SEC23A (Protein transport protein SEC23), Equus caballus

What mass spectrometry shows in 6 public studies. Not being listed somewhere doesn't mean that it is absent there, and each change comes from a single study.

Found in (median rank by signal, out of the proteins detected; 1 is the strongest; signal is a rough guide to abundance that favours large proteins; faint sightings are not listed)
  myofibroblasts  #260 of 3200 (1 study)
  right atrium  #840 of 4800 (1 study)
  right ventricle  #870 of 4600 (1 study)
  left ventricle  #910 of 4500 (1 study)
  articular cartilage  #940 of 3000 (1 study)
  endometrium  #870 of 2000 (1 study)
  left atrium  #1500 of 3800 (2 studies, 1000 to 1900)
  deep digital flexor tendon  #1500 of 3900 (1 study)
  common digital extensor tendon  #1600 of 3800 (1 study)
  superficial digital flexor tendon  #2100 of 4600 (1 study)